transmembrane emp24 protein transport domain containing 5 (TMED5) in Equus caballus

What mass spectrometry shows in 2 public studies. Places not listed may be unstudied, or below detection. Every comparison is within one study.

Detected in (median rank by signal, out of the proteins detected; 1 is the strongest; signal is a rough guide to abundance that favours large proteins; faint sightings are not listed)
  superficial digital flexor tendon [no. 1000 of 4600 (1 study)]
  deep digital flexor tendon [no. 1000 of 3900 (1 study)]
  common digital extensor tendon [no. 1000 of 3800 (1 study)]
  left ventricle [no. 2300 of 4500 (1 study)]
  right ventricle [no. 2600 of 4600 (1 study)]
  right atrium [no. 2900 of 4800 (1 study)]
  left atrium [no. 3000 of 4500 (1 study)]